## Danio rerio nup54 – 54 kDa nucleoporin

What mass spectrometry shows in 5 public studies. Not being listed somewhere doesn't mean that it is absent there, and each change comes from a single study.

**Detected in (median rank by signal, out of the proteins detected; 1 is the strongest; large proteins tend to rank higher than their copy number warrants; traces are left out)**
  sperm	rank 790 of 4700 (1 study)
  PAC2 cells	rank 1900 of 6400 (1 study)
  liver	rank 2100 of 5200 (1 study)
  larval trunk	rank 2600 of 5700 (1 study)
  embryo	rank 3900 of 7700 (1 study)